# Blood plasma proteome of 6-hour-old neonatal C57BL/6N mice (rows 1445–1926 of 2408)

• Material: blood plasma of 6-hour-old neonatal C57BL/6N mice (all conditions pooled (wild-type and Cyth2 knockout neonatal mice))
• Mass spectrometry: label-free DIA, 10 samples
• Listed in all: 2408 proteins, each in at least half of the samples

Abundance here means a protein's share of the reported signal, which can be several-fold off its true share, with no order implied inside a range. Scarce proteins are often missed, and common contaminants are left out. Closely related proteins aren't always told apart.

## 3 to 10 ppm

| gene name | accession |
| --- | --- |
| Aamdc | Q8R0P4 |
| Acadl | P51174 |
| Ache | P21836 |
| Acss2 | Q9QXG4 |
| Actl6a | Q9Z2N8 |
| Actn2 | Q9JI91 |
| Actr1b | Q8R5C5 |
| Acyp2 | P56375 |
| Adamdec1 | Q9R0X2 |
| Adamts13 | Q769J6 |
| Adamtsl2 | Q7TSK7 |
| Adissp | Q9D1K7 |
| Agfg1 | Q8K2K6 |
| Aimp1 | P31230 |
| Akt1 | P31750 |
| Aldh1a1 | P24549 |
| Aldh1a3 | Q9JHW9 |
| Aldh2 | P47738 |
| Ampd2 | Q9DBT5 |
| Angptl4 | Q9Z1P8 |
| Angptl6 | Q8R0Z6 |
| Ank1 | Q02357 |
| Ankfy1 | Q810B6 |
| Antxr1 | Q9CZ52 |
| Anxa11 | P97384 |
| Anxa4 | P97429 |
| Anxa7 | Q07076 |
| Anxa8 | O35640 |
| Ap1m1 | P35585 |
| Ap2a1/Ap2a2 | P17426 |
| Ap2a2 | P17427 |
| Ap2b1 | Q9DBG3 |
| Apex1 | P28352 |
| Aplp2 | Q06335 |
| Apoa5 | Q8C7G5 |
| Arg1 | Q61176 |
| Arhgef7 | Q9ES28 |
| Arl2 | Q9D0J4 |
| Armh4 | Q8BT18 |
| As3mt | Q91WU5 |
| Asah1 | Q9WV54 |
| Asl | Q91YI0 |
| Ass1 | P16460 |
| Atp2a1 | Q8R429 |
| Atp5f1a | Q03265 |
| Atp6v1b1 | Q91YH6 |
| Atp6v1c1 | Q9Z1G3 |
| Atp6v1e1 | P50518 |
| Atp6v1f | Q9D1K2 |
| Bag1 | Q60739 |
| Bag5 | Q8CI32 |
| Bax | Q07813 |
| Bcan | Q61361 |
| Bmp3 | Q8BHE5 |
| Boc | Q6AZB0 |
| Bola1 | Q9D8S9 |
| Bpifb1 | Q61114 |
| Bpifb9a | Q80XI7 |
| Bpnt1 | Q9Z0S1 |
| Bsg | P18572 |
| Btf3 | Q64152 |
| Btf3l4 | Q9CQH7 |
| Bub3 | Q9WVA3 |
| Bzw1 | Q9CQC6 |
| Bzw2 | Q91VK1 |
| C1qtnf9 | Q4ZJN1 |
| Ca1 | P13634 |
| Camk1 | Q91YS8 |
| Canx | P35564 |
| Capg | P24452 |
| Carm1 | Q9WVG6 |
| Casp3 | P70677 |
| Cbr3 | Q8K354 |
| Ccs | Q9WU84 |
| Cdc34 | Q8CFI2 |
| Cdh17 | Q9R100 |
| Cdh4 | P39038 |
| Cdhr2 | E9Q7P9 |
| Cdk6 | Q64261 |
| Ceacam1 | P31809 |
| Cela3b | Q9CQ52 |
| Chad | O55226 |
| Chia | Q91XA9 |
| Chit1 | Q9D7Q1 |
| Chmp3 | Q9CQ10 |
| Chmp4b | Q9D8B3 |
| Chordc1 | Q9D1P4 |
| Chst12 | Q99LL3 |
| Cilp | Q66K08 |
| Clca1 | Q9D7Z6 |
| Clec14a | Q8VCP9 |
| Clns1a | Q61189 |
| Cltb | Q6IRU5 |
| Cluh | Q5SW19 |
| Cntfr | O88507 |
| Cntn2 | Q61330 |
| Cntn3 | Q07409 |
| Coasy | Q9DBL7 |
| Col7a1 | Q63870 |
| Col9a2 | Q07643 |
| Cops3 | O88543 |
| Cops8 | Q8VBV7 |
| Copz1 | P61924 |
| Coro1b | Q9WUM3 |
| Coro1c | Q9WUM4 |
| Coro7 | Q9D2V7 |
| Cpd | O89001 |
| Cpox | P36552 |
| Creb3l3 | Q91XE9 |
| Cryl1 | Q99KP3 |
| Cryz | P47199 |
| Csad | Q9DBE0 |
| Csnk2a1 | Q60737 |
| Cspg5 | Q71M36 |
| Ctps1 | P70698 |
| Ctso | Q8BM88 |
| Cttn | Q60598 |
| Cubn | Q9JLB4 |
| Cul1 | Q9WTX6 |
| Cul2 | Q9D4H8 |
| Cul3 | Q9JLV5 |
| Cul5 | Q9D5V5 |
| Cyb5a | P56395 |
| Cyb5r3 | Q9DCN2 |
| Cygb | Q9CX80 |
| Czib | Q8BHG2 |
| Dazap1 | Q9JII5 |
| Dbnl | Q62418 |
| Dcaf8 | Q8N7N5 |
| Dchs1 | E9PVD3 |
| Dcun1d1 | Q9QZ73 |
| Dcx | O88809 |
| Ddi2 | A2ADY9 |
| Ddx19a | Q61655 |
| Des | P31001 |
| Dhdh | Q9DBB8 |
| Dhrs11 | Q3U0B3 |
| Dhx15 | O35286 |
| Dnaja1 | P63037 |
| Dnajb11 | Q99KV1 |
| Dnajb4 | Q9D832 |
| Dnm1/Dnm2/Dnm3 | P39053 |
| Dnm1l | Q8K1M6 |
| Dnm2 | P39054 |
| Drg2 | Q9QXB9 |
| Dsp | E9Q557 |
| Dspp | P97399 |
| Dtymk | P97930 |
| Dusp23 | Q6NT99 |
| Dut | Q9CQ43 |
| Dync1i2 | O88487 |
| Dync1li1 | Q8R1Q8 |
| Dynlrb1 | P62627 |
| Ecpas | Q6PDI5 |
| Efcab14 | Q8BGQ6 |
| Ehd2 | Q8BH64 |
| Eif3h | Q91WK2 |
| Eif3l | Q8QZY1 |
| Eif3m | Q99JX4 |
| Eif4a3 | Q91VC3 |
| Eif4b | Q8BGD9 |
| Eif5b | Q05D44 |
| Elp1 | Q7TT37 |
| Emilin3 | P59900 |
| Eml2 | Q7TNG5 |
| Eno2 | P17183 |
| Enpep | P16406 |
| Ephx2 | P34914 |
| Erap1 | Q9EQH2 |
| Erp29 | P57759 |
| Esam | Q925F2 |
| Etfa | Q99LC5 |
| F7 | P70375 |
| F8 | Q06194 |
| Farsb | Q9WUA2 |
| Fat2 | Q5F226 |
| Fat3 | Q8BNA6 |
| Fbp2 | P70695 |
| Fgfr3 | Q61851 |
| Fis1 | Q9CQ92 |
| Flii | Q9JJ28 |
| Flnb | Q80X90 |
| Fnta | Q61239 |
| Fto | Q8BGW1 |
| G3bp1 | P97855 |
| Gabarapl2 | P60521 |
| Gale | Q8R059 |
| Galm | Q8K157 |
| Galnt2 | Q6PB93 |
| Gapvd1 | Q6PAR5 |
| Gga1 | Q8R0H9 |
| Gnai2 | P08752 |
| Gnpda1 | O88958 |
| Grb2 | Q60631 |
| Grcc10 | O35127 |
| Gsdmd | Q9D8T2 |
| Gstz1 | Q9WVL0 |
| Guk1 | Q64520 |
| Gys1 | Q9Z1E4 |
| H1-5 | P43276 |
| Hagh | Q99KB8 |
| Hexa | P29416 |
| Hmgb2 | P30681 |
| Hnrnpc | Q9Z204 |
| Hnrnpl | Q8R081 |
| Hnrnpm | Q9D0E1 |
| Hnrnpul2 | Q00PI9 |
| Hpcal1 | P62748 |
| Hs1bp3 | Q3TC93 |
| Hsbp1 | Q9CQZ1 |
| Hspa1l | P16627 |
| Hspbp1 | Q99P31 |
| Htra1 | Q9R118 |
| Iah1 | Q9DB29 |
| Igfbp5 | Q07079 |
| Igfbpl1 | Q80W15 |
| Ilf2 | Q9CXY6 |
| Ilk | O55222 |
| Impdh2 | P24547 |
| Ipo9 | Q91YE6 |
| Irf3 | P70671 |
| Ist1 | Q9CX00 |
| Itga5 | P11688 |
| Jpt2 | Q6PGH2 |
| Kazald1 | Q8BJ66 |
| Kiaa0319l | Q8K135 |
| Kiaa1549 | Q68FD9 |
| Klc1 | O88447 |
| Klhl40 | Q9D783 |
| Kpna1 | Q60960 |
| L3hypdh | Q9CXA2 |
| Lama3 | Q61789 |
| Lamb2 | Q61292 |
| Lancl2 | Q9JJK2 |
| Lgals3 | P16110 |
| Lgmn | O89017 |
| Lipe | P54310 |
| Lmna | P48678 |
| Lmnb1 | P14733 |
| Lpp | Q8BFW7 |
| Lrrc40 | Q9CRC8 |
| Lrrc47 | Q505F5 |
| Lsm4 | Q9QXA5 |
| Lsm6 | P62313 |
| Lsm7 | Q9CQQ8 |
| Macrod1 | Q922B1 |
| Man2b2 | O54782 |
| Mapk3 | Q63844 |
| Mars1 | Q68FL6 |
| Matn2 | O08746 |
| Matn3 | O35701 |
| Mcm6 | P97311 |
| Mcm7 | Q61881 |
| Mdp1 | Q9D967 |
| Mep1a | P28825 |
| Metap2 | O08663 |
| Metrnl | Q8VE43 |
| Mgat2 | Q921V5 |
| Mmp8 | O70138 |
| Mmp9 | P41245 |
| Mmrn1 | B2RPV6 |
| Mogs | Q80UM7 |
| Mri1 | Q9CQT1 |
| Msra | Q9D6Y7 |
| Myh1 | Q5SX40 |
| Myl6b | Q8CI43 |
| Mylk | Q6PDN3 |
| Mylk2 | Q8VCR8 |
| Naa15 | Q80UM3 |
| Naa50 | Q6PGB6 |
| Nae1 | Q8VBW6 |
| Naprt | Q8CC86 |
| Ncam2 | O35136 |
| Ncan | P55066 |
| Ncdn | Q9Z0E0 |
| Ndrg1 | Q62433 |
| Nectin3 | Q9JLB9 |
| Nedd4l | Q8CFI0 |
| Nfat5 | Q9WV30 |
| Niban1 | Q3UW53 |
| Nif3l1 | Q9EQ80 |
| Nisch | Q80TM9 |
| Nit1 | Q8VDK1 |
| Nln | Q91YP2 |
| Nmt1 | O70310 |
| Nol3 | Q9D1X0 |
| Npepl1 | Q6NSR8 |
| Nploc4 | P60670 |
| Nrbp1 | Q99J45 |
| Nrxn1 | Q9CS84 |
| Nt5c | Q9JM14 |
| Nt5c3b | Q3UFY7 |
| Nt5e | Q61503 |
| Nudcd1 | Q6PIP5 |
| Nudcd2 | Q9CQ48 |
| Nudt2 | P56380 |
| Obp1b | A2AEP0 |
| Oga | Q9EQQ9 |
| Ogfr | Q99PG2 |
| Orm2/Orm1 | P07361 |
| Osbp | Q3B7Z2 |
| Osbpl1a | Q91XL9 |
| P10404 | P10404 |
| P84750 | P84750 |
| Pacsin2 | Q9WVE8 |
| Paip1 | Q8VE62 |
| Papss1 | Q60967 |
| Papss2 | O88428 |
| Parva | Q9EPC1 |
| Parvb | Q9ES46 |
| Pcolce2 | Q8R4W6 |
| Pcsk5 | Q04592 |
| Pcyt1a/Pcyt1b | P49586 |
| Pdap1 | Q3UHX2 |
| Pdcl3 | Q8BVF2 |
| Pdgfc | Q8CI19 |
| Pdlim5 | Q8CI51 |
| Pfdn1 | Q9CWM4 |
| Pfkp | Q9WUA3 |
| Pga5 | Q9D106 |
| Pgm2l1 | Q8CAA7 |
| Pgm3 | Q9CYR6 |
| Pgm5 | Q8BZF8 |
| Picalm | Q7M6Y3 |
| Pik3cb | Q8BTI9 |
| Pin1 | Q9QUR7 |
| Pir | Q9D711 |
| Pitpnb | P53811 |
| Plaa | P27612 |
| Plcd1 | Q8R3B1 |
| Pld3 | O35405 |
| Plec | Q9QXS1 |
| Plod3 | Q9R0E1 |
| Plxnb2 | B2RXS4 |
| Plxnd1 | Q3UH93 |
| Podxl2 | Q8CAE9 |
| Poglut2 | Q9JHP7 |
| Ppat | Q8CIH9 |
| Ppil1 | Q9D0W5 |
| Ppm1a | P49443 |
| Ppm1b | P36993 |
| Ppm1f | Q8CGA0 |
| Ppme1 | Q8BVQ5 |
| Ppp1r1a | Q9ERT9 |
| Ppp1r2 | Q9DCL8 |
| Ppp3cb/Ppp3ca | P48453 |
| Ppp3r1 | Q63810 |
| Ppp5c | Q60676 |
| Ppp6c | Q9CQR6 |
| Ppp6r3 | Q922D4 |
| Prkar2a | P12367 |
| Prkar2b | P31324 |
| Prmt5 | Q8CIG8 |
| Prorsd1 | Q9D820 |
| Prps1 | Q9D7G0 |
| Prpsap1 | Q9D0M1 |
| Prpsap2 | Q8R574 |
| Prxl2b | Q9DB60 |
| Psmb8 | P28063 |
| Psmf1 | Q8BHL8 |
| Ptpn6 | P29351 |
| Ptprb | B2RU80 |
| Puf60 | Q3UEB3 |
| Pycr3 | Q9DCC4 |
| Pygl | Q9ET01 |
| Q3UST5 | Q3UST5 |
| Rab14 | Q91V41 |
| Rab35 | Q6PHN9 |
| Rab5c | P35278 |
| Rab8b | P61028 |
| Ranbp3 | Q9CT10 |
| Rangap1 | P46061 |
| Rap1gds1 | E9Q912 |
| Rbm8a | Q9CWZ3 |
| Rbp2 | Q08652 |
| Rcsd1 | Q3UZA1 |
| Reck | Q9Z0J1 |
| Rexo2 | Q9D8S4 |
| Rhog | P84096 |
| Rida | P52760 |
| Robo2 | Q7TPD3 |
| Rpl18a | P62717 |
| Rpl22l1 | Q9D7S7 |
| Rpl36 | P47964 |
| Rtcb | Q99LF4 |
| Rwdd1 | Q9CQK7 |
| S100a13 | P97352 |
| S100g | P97816 |
| Samhd1 | Q60710 |
| Scrn1 | Q9CZC8 |
| Scrn3 | Q3TMH2 |
| Sele | Q00690 |
| Selenom | Q8VHC3 |
| Sema3f | O88632 |
| Sema4b | Q62179 |
| Sema7a | Q9QUR8 |
| Sephs1 | Q8BH69 |
| Septin8 | Q8CHH9 |
| Serpinb5 | P70124 |
| Serpine2 | Q07235 |
| Serpini1 | O35684 |
| Shmt1 | P50431 |
| Sil1 | Q9EPK6 |
| Slc25a4/Slc25a5/Slc25a31 | P48962 |
| Slk | O54988 |
| Smad1/Smad5 | P70340 |
| Smap1 | Q91VZ6 |
| Smtnl1 | Q99LM3 |
| Smyd1 | P97443 |
| Sncg | Q9Z0F7 |
| Snd1 | Q78PY7 |
| Sned1 | Q70E20 |
| Snrpg | P62309 |
| Snx1 | Q9WV80 |
| Sod2 | P09671 |
| Sort1 | Q6PHU5 |
| Srsf1 | Q6PDM2 |
| Ssb | P32067 |
| St8sia2 | O35696 |
| Stat1 | P42225 |
| Stat3 | P42227 |
| Stat5b | P42232 |
| Stc2 | O88452 |
| Stk24 | Q99KH8 |
| Stk3 | Q9JI10 |
| Stom | P54116 |
| Sugt1 | Q9CX34 |
| Supt5h | O55201 |
| Svep1 | A2AVA0 |
| Taok3 | Q8BYC6 |
| Tardbp | Q921F2 |
| Tbc1d15 | Q9CXF4 |
| Tbcel | Q8C5W3 |
| Tceal5/Tceal3 | Q8CCT4 |
| Tgm2 | P21981 |
| Tgoln1 | Q62313 |
| Tln2 | Q71LX4 |
| Tmed10 | Q9D1D4 |
| Tmem132a | Q922P8 |
| Tnn | Q80Z71 |
| Tollip | Q9QZ06 |
| Tom1 | O88746 |
| Tpmt | O55060 |
| Trappc3 | O55013 |
| Tsc22d1/Tsc22d4 | P62500 |
| Tsnax | Q9QZE7 |
| Ttc38 | A3KMP2 |
| Ttn | A2ASS6 |
| Tubb1 | A2AQ07 |
| Tubb4a | Q9D6F9 |
| Txlnb | Q8VBT1 |
| Txnrd2 | Q9JLT4 |
| Tyms | P07607 |
| Uba3 | Q8C878 |
| Uba6 | Q8C7R4 |
| Ubac1 | Q8VDI7 |
| Ube2g1 | P62254 |
| Ube2o | Q6ZPJ3 |
| Ube2r2 | Q6ZWZ2 |
| Ubqln1 | Q8R317 |
| Ubqln2 | Q9QZM0 |
| Ubr4 | A2AN08 |
| Uchl5 | Q9WUP7 |
| Ufc1 | Q9CR09 |
| Umps | P13439 |
| Uso1 | Q9Z1Z0 |
| Usp47 | Q8BY87 |
| Usp9x | P70398 |
| Vdac1 | Q60932 |
| Vgf | Q0VGU4 |
| Vnn1 | Q9Z0K8 |
| Vps25 | Q9CQ80 |
| Vps26b | Q8C0E2 |
| Vps4b | P46467 |
| Vstm2a | Q8R0A6 |
| Vta1 | Q9CR26 |
| Wdr37 | Q8CBE3 |
| Wdr77 | Q99J09 |
| Xpo7 | Q9EPK7 |
| Xpot | Q9CRT8 |
| Zbtb8os | Q505B7 |
| Zyx | Q62523 |